## EGF-like repeat and discoidin I-like domain-containing protein 3 (EDIL3), Homo sapiens (entries 1 to 224 of 448)

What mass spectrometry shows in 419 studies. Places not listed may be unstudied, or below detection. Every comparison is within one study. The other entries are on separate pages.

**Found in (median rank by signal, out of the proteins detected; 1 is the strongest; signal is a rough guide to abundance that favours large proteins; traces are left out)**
3D bone model: no. 77 of 3300 (1 study)
valve interstitial cells: no. 140 of 7600 (1 study)
osteoblasts: no. 180 of 7100 (1 study)
NP/inner annulus fibrosus: no. 79 of 990 (1 study)
nucleus pulposus: no. 73 of 830 (1 study)
inner annulus fibrosus: no. 85 of 970 (1 study)
iPSC-derived neurons: no. 230 of 6900 (5 studies, 110 to 2700)
outer annulus fibrosus: no. 140 of 1500 (1 study)
cartilage: no. 92 of 620 (1 study)
cartilage chondrocytes: no. 220 of 3100 (1 study)
intervertebral disc: no. 150 of 1400 (1 study)
RCC4 cells: no. 320 of 6300 (1 study)
proximal tubular epithelial cells: no. 320 of 6400 (1 study)
bone marrow stromal cells: no. 220 of 2800 (2 studies, 200 to 240)
bone marrow-derived mesenchymal stromal cells: no. 120 of 650 (1 study)
midbrain organoids: no. 340 of 4400 (2 studies, 280 to 400)
induced neurons: no. 410 of 5900 (5 studies, 140 to 770)
articular cartilage: no. 150 of 630 (3 studies, 29 to 160)
astrocytes: no. 420 of 4800 (2 studies, 320 to 530)
iPSC-derived dopaminergic neurons: no. 660 of 8800 (1 study)
articular chondrocytes: no. 470 of 4000 (2 studies, 440 to 490)
astrocytes (Homo sapiens with Severe acute respiratory syndrome coronavirus 2): no. 580 of 5600 (1 study)
aortic valve: no. 540 of 3800 (1 study)
coronary artery smooth muscle cells: no. 530 of 3600 (2 studies, 490 to 560)
EA.hy926 cells: no. 790 of 7900 (2 studies, 280 to 1300)
astrocytes (Homo sapiens with Human immunodeficiency virus 1 with Severe acute respiratory syndrome coronavirus 2): no. 700 of 5600 (1 study)
kidney tubular epithelial cells: no. 910 of 9200 (1 study)
mitral valve: no. 520 of 3000 (1 study)
cardiac fibroblasts: no. 550 of 3200 (2 studies, 540 to 570)
BT-549 cells: no. 870 of 7000 (3 studies, 430 to 2000)
carotid atherosclerotic plaque: no. 570 of 3000 (2 studies, 460 to 690)
H4 cells: no. 780 of 5100 (1 study)
occipital artery: no. 710 of 4200 (1 study)
temporal artery: no. 740 of 4200 (1 study)
iPSC-derived endothelial cells: no. 950 of 6700 (1 study)
iPSC-derived midbrain dopaminergic neurons: no. 1000 of 6800 (2 studies, 110 to 1900)
KGN cells: no. 790 of 4100 (3 studies, 180 to 1000)
giant cell tumor of bone cells: no. 1100 of 7000 (1 study)
lentoid bodies: no. 1300 of 8700 (1 study)
lung microvascular endothelial cells: no. 970 of 4600 (1 study)
ECRF24 cells: no. 860 of 3300 (1 study)
aortic smooth muscle cells: no. 1100 of 5300 (1 study)
ARPE-19 cells: no. 1500 of 8300 (1 study)
iPSC-derived cortical neurons: no. 1200 of 5500 (2 studies, 510 to 1900)
DU145 cells: no. 1300 of 6200 (2 studies)
iPSC-derived skeletal muscle cells: no. 560 of 1200 (1 study)
infrarenal aorta: no. 820 of 2300 (1 study)
semen: no. 480 of 780 (1 study)
hepatic stellate cells: no. 1400 of 6400 (1 study)
bronchoalveolar lavage fluid: no. 1200 of 4600 (1 study)
SK-N-SH cells: no. 1000 of 3300 (1 study)
SW1710 cells: no. 880 of 2500 (1 study)
hCMEC/D3 cells: no. 1300 of 5500 (2 studies, 520 to 2100)
arterial media: no. 460 of 670 (1 study)
cortical neurons: no. 850 of 2200 (1 study)
iPSC-derived astrocytes (Homo sapiens with JC polyomavirus): no. 1600 of 7600 (1 study)
SaOS-2 cells: no. 1400 of 5400 (2 studies, 300 to 2400)
bone marrow mesenchymal stromal cells: no. 1300 of 4800 (2 studies, 500 to 2100)
gingival fibroblasts (Homo sapiens with Human alphaherpesvirus 1): no. 1300 of 5200 (1 study)
iPSC-derived astrocytes: no. 1500 of 6800 (4 studies, 520 to 2000)
cardiac organoids: no. 1400 of 5200 (2 studies, 1300 to 1600)
femoral artery: no. 1200 of 3600 (1 study)
glioblastoma cells: no. 1500 of 5200 (4 studies, 1400 to 5000)
BEAS-2B cells: no. 1500 of 5200 (2 studies, 1200 to 1800)
cerebral organoids: no. 1600 of 5700 (6 studies, 850 to 3000)
pancreatic duct-like organoids: no. 1400 of 4200 (1 study)
cortical organoids: no. 1500 of 4900 (4 studies, 1400 to 1800)
LX-2 cells: no. 1800 of 7300 (2 studies, 220 to 3500)
RPE1 cells: no. 1200 of 3000 (4 studies, 270 to 2800)
medulloblastoma: no. 2000 of 8200 (1 study)
U-87 MG cells: no. 1600 of 5200 (4 studies, 1200 to 2400)
olfactory neuroepithelial cells: no. 1200 of 2900 (1 study)
H1792 cells: no. 1200 of 2900 (1 study)
cerebrospinal fluid: no. 770 of 1200 (3 studies, 510 to 1100)
medulloblastoma tumor: no. 2000 of 8300 (1 study)
GAMG cells: no. 1800 of 7000 (2 studies, 800 to 2900)
OECM-1 cells: no. 1800 of 6700 (1 study)
Merkel cell carcinoma xenograft tumor (Homo sapiens with Mus musculus): no. 2400 of 11000 (1 study)
bone marrow mesenchymal stem cells: no. 960 of 1700 (1 study)
amniotic fluid cells: no. 1200 of 2700 (1 study)
iPSC-derived neural cells: no. 2100 of 8300 (1 study)
brainstem organoids: no. 1300 of 3000 (1 study)
cholangiocytes: no. 2100 of 7500 (1 study)
prostate cancer cells: no. 1100 of 2000 (1 study)
bone marrow mesenchymal progenitor cells: no. 1400 of 3500 (1 study)
mesenchymal stem cells: no. 1400 of 3300 (3 studies, 340 to 4100)
MDA-MB-231 cells: no. 1700 of 5100 (21 studies, middle half 1100 to 2600)
LPS141 cells: no. 2000 of 6600 (1 study)
sperm: no. 1700 of 4500 (6 studies, 600 to 2600)
cerebral cortex: no. 1900 of 6100 (2 studies, 1300 to 2500)
entorhinal cortex: no. 1800 of 4800 (1 study)
SNU-387 cells: no. 2000 of 6300 (2 studies, 720 to 3300)
pleura: no. 1900 of 5500 (1 study)
MRC-5 cells (Homo sapiens with Simian adenovirus Y25 with Severe acute respiratory syndrome coronavirus 2): no. 2000 of 5900 (1 study)
MRC-5 cells: no. 2000 of 5900 (1 study)
dentate gyrus: no. 1800 of 4900 (1 study)
thoracic aorta: no. 2200 of 6800 (1 study)
NCI-H660 cells: no. 2600 of 9500 (1 study)
carotid artery: no. 1300 of 2200 (1 study)
placenta barrier model: no. 2300 of 7000 (1 study)
IMR-90 cells: no. 2400 of 7500 (1 study)
stem cell-derived cardiomyocyte aggregates: no. 1800 of 4000 (1 study)
diffuse intrinsic pontine glioma cells: no. 1400 of 2600 (1 study)
embryonic stem cells: no. 2400 of 7100 (4 studies, 1900 to 4400)
SK-N-SH cells (Homo sapiens with Severe acute respiratory syndrome coronavirus 2): no. 1900 of 4600 (1 study)
prefrontal cortex: no. 2600 of 8500 (1 study)
SF188 cells: no. 1500 of 2800 (1 study)
Caki-2 cells: no. 1700 of 3300 (1 study)
Hs 578T cells: no. 2200 of 5600 (2 studies, 1500 to 2900)
umbilical vein endothelial cells: no. 1700 of 3500 (2 studies, 640 to 2800)
HUVEC: no. 2400 of 6500 (5 studies, 1100 to 5500)
Kasumi-1 cells: no. 2100 of 5200 (2 studies, 1300 to 3000)
CA1 region of hippocampus: no. 2200 of 5300 (1 study)
iPSC-derived cardiomyocytes: no. 2800 of 8800 (2 studies, 1600 to 3900)
ERα-CALUX cells: no. 2100 of 4700 (1 study)
UM-UC-3 cells: no. 2200 of 5200 (1 study)
CHME3 cells: no. 1900 of 3800 (1 study)
brain microvascular endothelial cells: no. 2200 of 5100 (4 studies, 1500 to 2600)
perirhinal cortex: no. 2200 of 4900 (1 study)
HLE-B3 cells: no. 2200 of 4600 (1 study)
brainstem: no. 2000 of 4000 (1 study)
pluripotent stem cell-derived neurons: no. 2000 of 4100 (1 study)
dental pulp stem cells: no. 2100 of 4400 (1 study)
white matter: no. 1900 of 3600 (3 studies, 1500 to 2200)
U251 cells: no. 2600 of 6600 (2 studies)
Caco-2 cells (Homo sapiens with Severe acute respiratory syndrome coronavirus 2): no. 2300 of 5200 (1 study)
HaCaT cells (Homo sapiens with Human alphaherpesvirus 1): no. 2500 of 5800 (1 study)
U2OS cells: no. 2700 of 6700 (11 studies, middle half 660 to 3300)
HMC3 cells: no. 2900 of 8100 (2 studies, 1900 to 3900)
SK-N-SH cells (Homo sapiens with West Nile virus): no. 1900 of 3200 (1 study)
PeTa cells: no. 2000 of 3700 (1 study)
hippocampus: no. 2200 of 4200 (3 studies, 2000 to 2600)
synovial fibroblasts: no. 2600 of 6000 (1 study)
coronary artery endothelial cells: no. 1900 of 3100 (1 study)
bile duct: no. 2300 of 4600 (1 study)
iPSC-derived neuronal cells: no. 3000 of 7600 (1 study)
hTERT RPE-1 cells: no. 2500 of 5500 (2 studies, 1700 to 3300)
SK-N-SH cells (Homo sapiens with Japanese encephalitis virus): no. 1900 of 3200 (1 study)
NCI-H2030 cells: no. 2600 of 5600 (2 studies, 2300 to 2900)
iPSC-derived cardioids: no. 2300 of 4600 (1 study)
frontal cortex: no. 2600 of 5500 (2 studies, 2000 to 3200)
ACHN cells: no. 2000 of 3400 (1 study)
pancreatic islets: no. 2600 of 5200 (2 studies, 2300 to 2800)
WaGa cells (Homo sapiens with Merkel cell polyomavirus): no. 2300 of 4200 (1 study)
DAOY cells: no. 2800 of 5900 (2 studies, 2400 to 3200)
renal proximal tubular epithelial cells: no. 3100 of 7500 (1 study)
choroid plexus organoids: no. 2900 of 6300 (1 study)
Ewing sarcoma cells: no. 3100 of 7300 (1 study)
renal proximal tubular epithelial cells (Homo sapiens with BK polyomavirus): no. 3200 of 7500 (1 study)
lung endothelial cells: no. 3500 of 8500 (1 study)
embryoid bodies: no. 3700 of 9500 (1 study)
D283 Med cells: no. 3800 of 9600 (1 study)
SK-MEL-147 cells: no. 3500 of 8000 (1 study)
metastatic pancreatic ductal adenocarcinoma tumor: no. 3300 of 7000 (1 study)
luminal progenitor cells: no. 3000 of 5800 (1 study)
SCaBER cells: no. 2900 of 5400 (1 study)
cultured adipocytes: no. 3100 of 6000 (1 study)
brain endothelial cells: no. 3700 of 8500 (1 study)
fibroblasts: no. 2400 of 3500 (2 studies, 1600 to 3200)
blastocyst: no. 3100 of 5800 (1 study)
granulosa cells: no. 2600 of 4000 (4 studies, 1800 to 3900)
PC-3 cells: no. 3600 of 7200 (6 studies, 1500 to 4300)
temporal cortex: no. 3200 of 5300 (1 study)
MFM223 and MDA-MB-231 cells: no. 3700 of 6900 (1 study)
DKFZ-BT66 cells: no. 3400 of 5700 (1 study)
induced pluripotent stem cells: no. 4000 of 7800 (10 studies, middle half 3000 to 4500)
SK-N-BE(2)-C cells: no. 3200 of 4700 (1 study)
HEK293 cells: no. 4000 of 7500 (5 studies, 1700 to 5200)
substantia nigra: no. 3300 of 5000 (2 studies, 3000 to 3600)
telencephalic organoids: no. 3700 of 5900 (1 study)
CaOV3 cells: no. 3400 of 5000 (1 study)
aortic endothelial cells: no. 4500 of 8600 (1 study)
HaCaT cells: no. 4200 of 7700 (2 studies, 2500 to 6000)
pancreatic tumor: no. 4400 of 8200 (2 studies, 4100 to 4700)
iPSC-derived cardiac cells: no. 4000 of 6800 (1 study)
A549 cells: no. 4100 of 7000 (2 studies, 2600 to 5600)
iPSC-derived retinal pigment epithelium: no. 4300 of 7600 (1 study)
mesangial cells: no. 4200 of 6800 (1 study)
iPSC-derived macrophages: no. 4800 of 9100 (1 study)
retinal pigment epithelium: no. 4300 of 7100 (1 study)
pancreatic neuroendocrine neoplasm: no. 4400 of 7000 (1 study)
synovial membrane: no. 4400 of 7000 (1 study)
Flp-In T-REx 293 cells: no. 4800 of 8300 (1 study)
kidney endothelial cells: no. 4800 of 8500 (1 study)
LM2 cells: no. 4500 of 7400 (1 study)
foreskin fibroblasts: no. 5000 of 9000 (1 study)
SW1990 cells: no. 4400 of 7000 (1 study)
SK-N-BE(2) cells: no. 4600 of 7600 (1 study)
HT-1080 cells: no. 5100 of 8900 (1 study)
heart left ventricle: no. 4500 of 6800 (2 studies, 3700 to 5300)
NCI-H1975 cells: no. 5000 of 7900 (1 study)
lung: no. 5800 of 9800 (2 studies, 4200 to 7400)
blood outgrowth endothelial cells: no. 5400 of 8300 (1 study)
colorectal tumor: no. 6200 of 10000 (1 study)
T-REx-293 cells: no. 5900 of 8900 (1 study)
liver endothelial cells: no. 5700 of 8400 (1 study)

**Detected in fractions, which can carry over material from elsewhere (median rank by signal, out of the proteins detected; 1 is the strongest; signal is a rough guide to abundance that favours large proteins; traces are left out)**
glioma cells, extracellular vesicles: no. 1 of 980 (1 study)
LAPC-4 cells, extracellular vesicles: no. 6 of 5600 (1 study)
SK-MEL-147 cells, extracellular vesicles: no. 2 of 500 (1 study)
iPSC-derived astrocytes, extracellular vesicles: no. 8 of 3600 (1 study)
iPSC-derived astrocytes, extracellular vesicles (Homo sapiens with JC polyomavirus): no. 9 of 3600 (1 study)
786-O cells, extracellular vesicles: no. 4 of 690 (1 study)
UM-UC-3 cells, extracellular matrix: no. 5 of 650 (1 study)
breast fibroblasts, extracellular vesicles: no. 11 of 1100 (1 study)
MRC-5 cells, extracellular vesicles: no. 12 of 860 (2 studies, 11 to 12)
MDA-MB-231 cells, extracellular vesicles: no. 22 of 1500 (8 studies, middle half 4 to 50)
engineered vascular tissue, soluble extract: no. 53 of 8100 (1 study)
ARPE-19 cells, extracellular vesicles: no. 26 of 1700 (1 study)
cardiac progenitor cells, extracellular vesicles: no. 22 of 960 (2 studies, 10 to 34)
PC-3 cells, extracellular vesicles: no. 50 of 2300 (2 studies, 16 to 85)
vascular smooth muscle cells, extracellular vesicles: no. 54 of 2300 (2 studies, 32 to 75)
ASC52telo cells, extracellular vesicles: no. 68 of 3700 (1 study)
skin fibroblasts, extracellular vesicles: no. 32 of 520 (1 study)
trophectoderm stem cells, extracellular vesicles: no. 71 of 2300 (1 study)
ARPE-19 cells, late endosomes: no. 78 of 2400 (1 study)
endothelial cells, extracellular vesicles: no. 60 of 1100 (1 study)
IMR-90 cells, lysosomes: no. 68 of 1300 (1 study)
T24 cells, extracellular matrix: no. 61 of 880 (1 study)
PANC-1 cells, extracellular vesicles: no. 100 of 2500 (1 study)
MDA-MB-231 cells, exosomes: no. 50 of 530 (1 study)
medulloblastoma cell lines, extracellular vesicles: no. 30 of 180 (1 study)
brain microvascular endothelial cells, extracellular vesicles (Homo sapiens with Escherichia coli): no. 81 of 1200 (1 study)
stem cells from human exfoliated deciduous teeth, culture medium: no. 110 of 2100 (1 study)
LN-308 cells, culture medium: no. 89 of 1100 (1 study)